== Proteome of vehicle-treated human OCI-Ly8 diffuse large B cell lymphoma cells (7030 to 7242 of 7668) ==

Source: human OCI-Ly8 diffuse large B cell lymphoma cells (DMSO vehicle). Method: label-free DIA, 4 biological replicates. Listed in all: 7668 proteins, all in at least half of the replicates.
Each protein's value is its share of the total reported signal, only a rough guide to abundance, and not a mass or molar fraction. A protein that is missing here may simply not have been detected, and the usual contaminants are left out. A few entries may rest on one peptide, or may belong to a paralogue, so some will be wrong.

rank	symbol	accession	protein_name	share (ppm)	found_in
7030	PYROXD1	Q8WU10	Pyridine nucleotide-disulfide oxidoreductase domain-containing protein 1	0.84	4/4
7031	ME3	Q16798	NADP-dependent malic enzyme, mitochondrial	0.84	4/4
7032	KDM5B	Q9UGL1	Lysine-specific demethylase 5B	0.84	4/4
7033	FARP2	O94887	FERM, ARHGEF and pleckstrin domain-containing protein 2	0.84	4/4
7034	METAP1D	Q6UB28	Methionine aminopeptidase 1D, mitochondrial	0.84	4/4
7035	FANCL	Q9NW38	E3 ubiquitin-protein ligase FANCL	0.84	4/4
7036	ARV1	Q9H2C2	Protein ARV1	0.84	2/4
7037	CREB5	Q02930	Cyclic AMP-responsive element-binding protein 5	0.84	3/4
7038	TBL1X/TBL1Y	O60907	F-box-like/WD repeat-containing protein TBL1X	0.84	4/4
7039	SLC35B3	Q9H1N7	Adenosine 3'-phospho 5'-phosphosulfate transporter 2	0.84	3/4
7040	SMTN	P53814	Smoothelin	0.84	4/4
7041	KDM6A/UTY	O15550	Lysine-specific demethylase 6A	0.83	4/4
7042	WASHC2C	Q9Y4E1	WASH complex subunit 2C	0.83	4/4
7043	ESCO1	Q5FWF5	N-acetyltransferase ESCO1	0.82	4/4
7044	CDR2	Q01850	Cerebellar degeneration-related protein 2	0.82	4/4
7045	KIF21B	O75037	Kinesin-like protein KIF21B	0.81	4/4
7046	CHST14	Q8NCH0	Carbohydrate sulfotransferase 14	0.81	4/4
7047	TAF1B	Q53T94	TATA box-binding protein-associated factor RNA polymerase I subunit B	0.81	3/4
7048	ARHGAP11A	Q6P4F7	Rho GTPase-activating protein 11A	0.8	4/4
7049	MED7	O43513	Mediator of RNA polymerase II transcription subunit 7	0.8	4/4
7050	S100PBP	Q96BU1	S100P-binding protein	0.8	4/4
7051	SNX19	Q92543	Sorting nexin-19	0.8	4/4
7052	KCTD18	Q6PI47	BTB/POZ domain-containing protein KCTD18	0.8	4/4
7053	RFXANK	O14593	DNA-binding protein RFXANK	0.8	4/4
7054	BTBD10	Q9BSF8	BTB/POZ domain-containing protein 10	0.8	4/4
7055	HROB	Q8N3J3	Homologous recombination OB-fold protein	0.8	3/4
7056	FBXL17	Q9UF56	F-box/LRR-repeat protein 17	0.79	4/4
7057	GALK2	Q01415	N-acetylgalactosamine kinase	0.79	4/4
7058	DMWD	Q09019	Dystrophia myotonica WD repeat-containing protein	0.79	4/4
7059	PGGHG	Q32M88	Protein-glucosylgalactosylhydroxylysine glucosidase	0.79	4/4
7060	ATG4A	Q8WYN0	Cysteine protease ATG4A	0.78	4/4
7061	ALDH2	P05091	Aldehyde dehydrogenase, mitochondrial	0.78	3/4
7062	DDHD2	O94830	Triacylglycerol hydrolase DDHD2	0.78	4/4
7063	ATL1	Q8WXF7	Atlastin-1	0.78	4/4
7064	ARG2	P78540	Arginase-2, mitochondrial	0.78	4/4
7065	SLX4IP	Q5VYV7	Protein SLX4IP	0.78	4/4
7066	TTC14	Q96N46	Tetratricopeptide repeat protein 14	0.78	4/4
7067	PIGO	Q8TEQ8	GPI ethanolamine phosphate transferase 3, catalytic subunit	0.77	4/4
7068	MSANTD4	Q8NCY6	Myb/SANT-like DNA-binding domain-containing protein 4	0.77	4/4
7069	GALT	P07902	Galactose-1-phosphate uridylyltransferase	0.77	4/4
7070	ILDR2	Q71H61	Immunoglobulin-like domain-containing receptor 2	0.77	3/4
7071	TWSG1	Q9GZX9	Twisted gastrulation protein homolog 1	0.77	2/4
7072	TRDMT1	O14717	tRNA (cytosine(38)-C(5))-methyltransferase	0.77	4/4
7073	IFT172	Q9UG01	Intraflagellar transport protein 172 homolog	0.77	4/4
7074	PIR	O00625	Pirin	0.77	4/4
7075	POGLUT3	Q7Z4H8	Protein O-glucosyltransferase 3	0.77	4/4
7076	PLPP6	Q8IY26	Polyisoprenoid diphosphate/phosphate phosphohydrolase PLPP6	0.77	4/4
7077	SCYL3	Q8IZE3	Protein-associating with the carboxyl-terminal domain of ezrin	0.76	4/4
7078	CENPS	Q8N2Z9	Centromere protein S	0.76	2/4
7079	TTLL4	Q14679	Tubulin monoglutamylase TTLL4	0.76	4/4
7080	SPCS1	Q9Y6A9	Signal peptidase complex subunit 1	0.76	4/4
7081	PGPEP1	Q9NXJ5	Pyroglutamyl-peptidase 1	0.76	4/4
7082	SETD1B	Q9UPS6	Histone-lysine N-methyltransferase SETD1B	0.76	4/4
7083	ENO2	P09104	Gamma-enolase	0.76	4/4
7084	GPBP1L1	Q9HC44	Vasculin-like protein 1	0.76	4/4
7085	YJU2B	P13994	Probable splicing factor YJU2B	0.75	4/4
7086	PBX2	P40425	Pre-B-cell leukemia transcription factor 2	0.75	4/4
7087	ZBED4	O75132	Zinc finger BED domain-containing protein 4	0.75	4/4
7088	KLK11	Q9UBX7	Kallikrein-11	0.75	2/4
7089	LRRC1	Q9BTT6	Leucine-rich repeat-containing protein 1	0.75	4/4
7090	C2CD2	Q9Y426	C2 domain-containing protein 2	0.75	4/4
7091	UBASH3A	P57075	Ubiquitin-associated and SH3 domain-containing protein A	0.75	3/4
7092	EIF2AK1	Q9BQI3	Eukaryotic translation initiation factor 2-alpha kinase 1	0.74	4/4
7093	LHFPL2	Q6ZUX7	LHFPL tetraspan subfamily member 2 protein	0.74	4/4
7094	ARF1	P84077	ADP-ribosylation factor 1	0.74	4/4
7095	SPRTN	Q9H040	DNA-dependent metalloprotease SPRTN	0.74	4/4
7096	ABHD18	Q0P651	Protein ABHD18	0.74	4/4
7097	ZFP36L1	Q07352	mRNA decay activator protein ZFP36L1	0.74	4/4
7098	ZNF765/ZNF761	Q7L2R6	Zinc finger protein 765	0.74	3/4
7099	ABHD13	Q7L211	Protein ABHD13	0.74	4/4
7100	CCDC168	Q8NDH2	Leucine-rich repeat transmembrane protein CCDC168	0.73	4/4
7101	TCN2	P20062	Transcobalamin-2	0.73	4/4
7102	TOR4A	Q9NXH8	Torsin-4A	0.73	4/4
7103	SNX10	Q9Y5X0	Sorting nexin-10	0.73	4/4
7104	FHIT	P49789	Bis(5'-adenosyl)-triphosphatase	0.72	4/4
7105	TMEM179B	Q7Z7N9	Transmembrane protein 179B	0.72	4/4
7106	NLRC3	Q7RTR2	NLR family CARD domain-containing protein 3	0.72	4/4
7107	HECA	Q9UBI9	Headcase protein homolog	0.71	4/4
7108	INO80C	Q6PI98	INO80 complex subunit C	0.71	4/4
7109	CEBPB	P17676	CCAAT/enhancer-binding protein beta	0.71	4/4
7110	SGCE	O43556	Epsilon-sarcoglycan	0.7	4/4
7111	TRAM2	Q15035	Translocating chain-associated membrane protein 2	0.7	2/4
7112	FAM241A	Q8N8J7	Uncharacterized protein FAM241A	0.7	4/4
7113	ADPRH	P54922	ADP-ribosylhydrolase ARH1	0.7	4/4
7114	ASS1	P00966	Argininosuccinate synthase	0.69	2/4
7115	TBC1D14	Q9P2M4	TBC1 domain family member 14	0.69	4/4
7116	FNBP1L	Q5T0N5	Formin-binding protein 1-like	0.69	4/4
7117	MRPL36	Q9P0J6	Large ribosomal subunit protein bL36m	0.69	4/4
7118	AZGP1	P25311	Zinc-alpha-2-glycoprotein	0.69	3/4
7119	ZC3H12A	Q5D1E8	Endoribonuclease ZC3H12A	0.68	4/4
7120	LTO1	Q8WV07	Protein LTO1 homolog	0.68	4/4
7121	SNRK	Q9NRH2	SNF-related serine/threonine-protein kinase	0.68	4/4
7122	GUCD1	Q96NT3	Protein GUCD1	0.68	4/4
7123	PPP1R35	Q8TAP8	Protein phosphatase 1 regulatory subunit 35	0.67	4/4
7124	FBXO4	Q9UKT5	F-box only protein 4	0.67	4/4
7125	IFI44L	Q53G44	Interferon-induced protein 44-like	0.67	2/4
7126	ANKRD13D	Q6ZTN6	Ankyrin repeat domain-containing protein 13D	0.67	3/4
7127	EOGT	Q5NDL2	EGF domain-specific O-linked N-acetylglucosamine transferase	0.67	4/4
7128	WRN	Q14191	Bifunctional 3'-5' exonuclease/ATP-dependent helicase WRN	0.67	4/4
7129	TSTD2	Q5T7W7	Thiosulfate sulfurtransferase/rhodanese-like domain-containing protein 2	0.67	4/4
7130	MRFAP1L2	B2RBV5	MORF4 family associated protein 1 like 2	0.66	2/4
7131	MLLT3	P42568	Protein AF-9	0.66	4/4
7132	GBP4	Q96PP9	Guanylate-binding protein 4	0.66	3/4
7133	RRAS	P10301	Ras-related protein R-Ras	0.66	3/4
7134	STAG3	Q9UJ98	Cohesin subunit SA-3	0.66	4/4
7135	S100A4	P26447	Protein S100-A4	0.66	2/4
7136	SRGN	P10124	Serglycin	0.66	4/4
7137	CLIP2	Q9UDT6	CAP-Gly domain-containing linker protein 2	0.65	2/4
7138	DIPK1B	Q5VUD6	Divergent protein kinase domain 1B	0.65	4/4
7139	TMEM115	Q12893	Transmembrane protein 115	0.65	3/4
7140	H2BC15	Q99877	Histone H2B type 1-N	0.65	4/4
7141	SVIL	O95425	Supervillin	0.65	2/4
7142	ZDHHC18	Q9NUE0	Palmitoyltransferase ZDHHC18	0.65	4/4
7143	KCTD2	Q14681	BTB/POZ domain-containing protein KCTD2	0.65	4/4
7144	RFX3	P48380	Transcription factor RFX3	0.64	4/4
7145	ANKS6	Q68DC2	Ankyrin repeat and SAM domain-containing protein 6	0.64	4/4
7146	NXT2	Q9NPJ8	NTF2-related export protein 2	0.64	3/4
7147	SH2D3C	Q8N5H7	SH2 domain-containing protein 3C	0.64	4/4
7148	VEZF1	Q14119	Vascular endothelial zinc finger 1	0.63	3/4
7149	SPIDR	Q14159	DNA repair-scaffolding protein	0.63	4/4
7150	ZNF48	Q96MX3	Zinc finger protein 48	0.63	3/4
7151	CEP290	O15078	Centrosomal protein of 290 kDa	0.62	4/4
7152	WDR53	Q7Z5U6	WD repeat-containing protein 53	0.62	3/4
7153	SURF1	Q15526	Surfeit locus protein 1	0.62	4/4
7154	SP2	Q02086	Transcription factor Sp2	0.62	4/4
7155	SDHAF1	A6NFY7	Succinate dehydrogenase assembly factor 1, mitochondrial	0.62	4/4
7156	EVI5	O60447	Ecotropic viral integration site 5 protein homolog	0.62	4/4
7157	NIPSNAP3B	Q9BS92	Protein NipSnap homolog 3B	0.62	4/4
7158	ZFP1	Q6P2D0	Zinc finger protein 1 homolog	0.62	4/4
7159	PVRIG	Q6DKI7	Transmembrane protein PVRIG	0.61	4/4
7160	SH2B2	O14492	SH2B adapter protein 2	0.61	4/4
7161	CDC25B	P30305	M-phase inducer phosphatase 2	0.61	4/4
7162	LENG9	Q96B70	Leukocyte receptor cluster member 9	0.61	4/4
7163	TERF1	P54274	Telomeric repeat-binding factor 1	0.61	3/4
7164	LMO7	Q8WWI1	LIM domain only protein 7	0.61	4/4
7165	RETREG1	Q9H6L5	Reticulophagy regulator 1	0.61	3/4
7166	ELK3	P41970	ETS domain-containing protein Elk-3	0.61	3/4
7167	CEFIP	Q711Q0	Cardiac-enriched FHL2-interacting protein	0.61	4/4
7168	SORT1	Q99523	Sortilin	0.61	3/4
7169	ST7	Q9NRC1	Suppressor of tumorigenicity 7 protein	0.6	4/4
7170	SLC41A3	Q96GZ6	Solute carrier family 41 member 3	0.6	4/4
7171	MLXIP	Q9HAP2	MLX-interacting protein	0.6	3/4
7172	SCNM1	Q9BWG6	Sodium channel modifier 1	0.6	4/4
7173	PON2	Q15165	Serum paraoxonase/arylesterase 2	0.6	4/4
7174	SLC25A35	Q3KQZ1	Solute carrier family 25 member 35	0.6	4/4
7175	SLC35E2B	P0CK96	Solute carrier family 35 member E2B	0.59	4/4
7176	KIAA1586	Q9HCI6	E3 SUMO-protein ligase KIAA1586	0.59	4/4
7177	ANKIB1	Q9P2G1	Ankyrin repeat and IBR domain-containing protein 1	0.59	3/4
7178	ATP7A	Q04656	Copper-transporting ATPase 1	0.59	4/4
7179	ZNRF3	Q9ULT6	E3 ubiquitin-protein ligase ZNRF3	0.59	3/4
7180	AKIP1	Q9NQ31	A-kinase-interacting protein 1	0.58	2/4
7181	MTRF1L	Q9UGC7	Peptide chain release factor 1-like, mitochondrial	0.58	4/4
7182	CMC4	P56277	Cx9C motif-containing protein 4	0.58	4/4
7183	SFMBT2	Q5VUG0	Scm-like with four MBT domains protein 2	0.58	4/4
7184	LCP2	Q13094	Lymphocyte cytosolic protein 2	0.58	4/4
7185	MANEA	Q5SRI9	Glycoprotein endo-alpha-1,2-mannosidase	0.58	4/4
7186	NEIL3	Q8TAT5	Endonuclease 8-like 3	0.58	4/4
7187	ZFYVE26	Q68DK2	Zinc finger FYVE domain-containing protein 26	0.58	4/4
7188	CDPF1	Q6NVV7	Cysteine-rich DPF motif domain-containing protein 1	0.58	3/4
7189	YIPF6	Q96EC8	Protein YIPF6	0.58	4/4
7190	SLC35F5	Q8WV83	Solute carrier family 35 member F5	0.58	2/4
7191	PWWP3A	Q2TAK8	PWWP domain-containing DNA repair factor 3A	0.57	4/4
7192	KPTN	Q9Y664	KICSTOR complex protein kaptin	0.57	4/4
7193	TAF1A	Q15573	TATA box-binding protein-associated factor RNA polymerase I subunit A	0.57	4/4
7194	IFT52	Q9Y366	Intraflagellar transport protein 52 homolog	0.57	4/4
7195	HPGD	P15428	15-hydroxyprostaglandin dehydrogenase [NAD(+)]	0.57	4/4
7196	ZNF835	Q9Y2P0	Zinc finger protein 835	0.56	3/4
7197	AEN	Q8WTP8	Apoptosis-enhancing nuclease	0.56	4/4
7198	FAM110A	Q9BQ89	Protein FAM110A	0.56	4/4
7199	KXD1	Q9BQD3	KxDL motif-containing protein 1	0.56	4/4
7200	KHK	P50053	Ketohexokinase	0.56	3/4
7201	KCTD21/KCTD1	Q4G0X4	BTB/POZ domain-containing protein KCTD21	0.55	4/4
7202	NET1	Q7Z628	Neuroepithelial cell-transforming gene 1 protein	0.55	4/4
7203	PTGER4	P35408	Prostaglandin E2 receptor EP4 subtype	0.55	4/4
7204	ZNF280D	Q6N043	Zinc finger protein 280D	0.55	4/4
7205	PWWP2A	Q96N64	PWWP domain-containing protein 2A	0.55	4/4
7206	SMURF2	Q9HAU4	E3 ubiquitin-protein ligase SMURF2	0.55	4/4
7207	MAP3K11	Q16584	Mitogen-activated protein kinase kinase kinase 11	0.54	4/4
7208	ASTE1	Q2TB18	Single-strand DNA endonuclease ASTE1	0.54	4/4
7209	KLF13	Q9Y2Y9	Krueppel-like factor 13	0.54	4/4
7210	R3HCC1	Q9Y3T6	R3H and coiled-coil domain-containing protein 1	0.54	4/4
7211	IL6ST	P40189	Interleukin-6 receptor subunit beta	0.54	3/4
7212	ABCD4	O14678	Lysosomal cobalamin transporter ABCD4	0.54	4/4
7213	PDK2	Q15119	[Pyruvate dehydrogenase (acetyl-transferring)] kinase isozyme 2, mitochondrial	0.53	3/4
7214	ZNF33A/ZNF268/ZNF614/…	Q06730	Zinc finger protein 33A	0.53	2/4
7215	ELOVL5	Q9NYP7	Very long chain fatty acid elongase 5	0.53	4/4
7216	TMEM38A	Q9H6F2	Trimeric intracellular cation channel type A	0.53	3/4
7217	TXNDC11	Q6PKC3	Thioredoxin domain-containing protein 11	0.53	3/4
7218	TEP1	Q99973	Telomerase protein component 1	0.53	4/4
7219	ZBTB1	Q9Y2K1	Zinc finger and BTB domain-containing protein 1	0.53	4/4
7220	NUDT18	Q6ZVK8	8-oxo-dGDP phosphatase NUDT18	0.53	3/4
7221	RCBTB1	Q8NDN9	RCC1 and BTB domain-containing protein 1	0.52	4/4
7222	TOR2A	Q5JU69	Torsin-2A	0.52	3/4
7223	POMK	Q9H5K3	Protein O-mannose kinase	0.52	4/4
7224	CTNNB1	P35222	Catenin beta-1	0.52	4/4
7225	CHSY1	Q86X52	Chondroitin sulfate synthase 1	0.52	4/4
7226	CDC42SE2	Q9NRR3	CDC42 small effector protein 2	0.51	4/4
7227	ELAC1	Q9H777	Zinc phosphodiesterase ELAC protein 1	0.51	4/4
7228	ZNF696	Q9H7X3	Zinc finger protein 696	0.51	4/4
7229	PELI2	Q9HAT8	E3 ubiquitin-protein ligase pellino homolog 2	0.51	3/4
7230	CASP8AP2	Q9UKL3	CASP8-associated protein 2	0.51	4/4
7231	TMCO6	Q96DC7	Transmembrane and coiled-coil domain-containing protein 6	0.51	4/4
7232	AHR	P35869	Aryl hydrocarbon receptor	0.51	2/4
7233	BCL2L2	Q92843	Bcl-2-like protein 2	0.5	2/4
7234	PKIG	Q9Y2B9	cAMP-dependent protein kinase inhibitor gamma	0.5	4/4
7235	VNN1	O95497	Pantetheinase	0.5	4/4
7236	RGP1	Q92546	RAB6A-GEF complex partner protein 2	0.49	4/4
7237	ABHD3	Q8WU67	Phospholipase ABHD3	0.49	4/4
7238	GTF2H2C	Q6P1K8	General transcription factor IIH subunit 2-like protein	0.49	4/4
7239	TMEM127	O75204	Transmembrane protein 127	0.49	4/4
7240	RAPGEF5	Q92565	Rap guanine nucleotide exchange factor 5	0.49	2/4
7241	ZNF746/ZNF212/ZNF783	Q6NUN9	Zinc finger protein 746	0.49	4/4
7242	TLCD3A	Q8TBR7	TLC domain-containing protein 3A	0.48	2/4